Probable secreted beta-glucosidase UTH1 (UTH1), Saccharomyces cerevisiae

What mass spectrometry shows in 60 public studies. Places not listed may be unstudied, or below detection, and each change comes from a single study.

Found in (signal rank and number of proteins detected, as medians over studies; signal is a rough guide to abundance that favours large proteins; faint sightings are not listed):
• colonies | no. 700 of 2500 (1 study)
• cultured cells | no. 1300 of 3500 (49 studies, middle half 860 to 1700)

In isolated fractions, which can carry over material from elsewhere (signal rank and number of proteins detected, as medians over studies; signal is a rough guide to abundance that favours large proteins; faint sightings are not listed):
• cultured cells, nucleus | no. 440 of 3300 (1 study)
• cultured cells, mitochondria | no. 590 of 3000 (1 study)
• cultured cells, vacuoles | no. 570 of 2100 (1 study)
• cultured cells, 6,000 g pellet | no. 810 of 4000 (1 study)
• cultured cells, 12,000 g pellet | no. 830 of 3600 (1 study)
• cultured cells, vacuolar membrane | no. 760 of 2600 (1 study)
• cultured cells, 24,000 g pellet | no. 970 of 3400 (1 study)
• cultured cells, 3,000 g pellet | no. 1100 of 3900 (1 study)
• cultured cells, 1,000 g pellet | no. 1100 of 3900 (1 study)

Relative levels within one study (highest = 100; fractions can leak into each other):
• fractions of cultured cells: 30 kDa filter retentate 100, 50 kDa filter retentate 81, 100 kDa filter retentate 26
• fractions of cultured cells: 6,000 g pellet 100, 3,000 g pellet 71, 1,000 g pellet 71, 12,000 g pellet 70, down to cytosol 4

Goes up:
• tunicamycin (4 h) vs untreated, in rpn4 deletion cells — wild-type Saccharomyces cerevisiae cells grown in SCD medium — 1.6x (n=4)
• 42 °C for 60 min vs 25 °C, wild type — Saccharomyces cerevisiae cells — 3.2x (n=3)
• 37 °C for 60 min vs 25 °C, wild type — Saccharomyces cerevisiae cells — 2.9x (n=3)
• 37 °C for 60 min vs 25 °C, Hsf1-depleted Msn2/4-deleted cells — Saccharomyces cerevisiae cells — 2.4x (n=3)
• 42 °C for 30 min vs 25 °C, control strain — Saccharomyces cerevisiae anchor-away strain cells — 3x (n=3); this study has 2 more such comparisons
• 30 min recovery vs YPE growth, wild type — Saccharomyces cerevisiae cells — 2.5x (n=3)
• spe1 deletion vs wild type, both under 6 h nitrogen starvation — Saccharomyces cerevisiae BY4741 yeast cells — 1.6x (n=4)
• pho81 deletion vs wild type, both under phosphate starvation — Saccharomyces cerevisiae W303-derived yeast cells — 1.8x (n=3)
• atg13 pho81 double deletion vs wild type, both under phosphate starvation — Saccharomyces cerevisiae W303-derived yeast cells — 1.9x (n=3)
• 8 mM DTT (2 h) vs untreated — whole-cell homogenate of Saccharomyces cerevisiae (strain SSY122) cells grown in SCD medium — 5.8x (n=3)
• PSD1 overexpression import stress vs no stress — whole-cell lysates of W303 yeast expressing V5-Pdr3 — 1.7x (n=3)
• prior heat shock vs no heat shock, 1 h glucose starvation — haploid Saccharomyces cerevisiae cells grown in SCD medium — 3.4x (n=4)
• 37 °C vs 23 °C in wild type — mitochondria isolated from Saccharomyces cerevisiae YPH499 cells — 5.1x (n=4)

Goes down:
• 46 °C for 30 min vs 25 °C — soluble fraction of Saccharomyces cerevisiae cultures — 4.3x (n=3)
• Hsf1 depletion with Msn2/Msn4 deletion vs wild type, at 42 °C for 60 min — Saccharomyces cerevisiae cells — 2.3x (n=3)
• 2 h glycerol at 37°C vs glucose, wild type — Saccharomyces cerevisiae BY4741 cells — 3.1x (n=4)
• atg13 deletion vs wild type, both under nitrogen starvation — Saccharomyces cerevisiae W303-derived yeast cells — 1.6x (n=3)
• atg13 pho81 double deletion vs wild type, both under nitrogen starvation — Saccharomyces cerevisiae W303-derived yeast cells — 1.5x (n=3)
• oleate vs glucose as carbon source — whole cells of Saccharomyces cerevisiae strain BY4741 — 4.2x (n=4)

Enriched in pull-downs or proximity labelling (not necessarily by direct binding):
• intermembrane space APEX vs no APEX, wild type — streptavidin pull-downs of biotinylated proteins from isolated mitochondria of Saccharomyces cerevisiae — quantified only in WT IMS-APEX (n=4)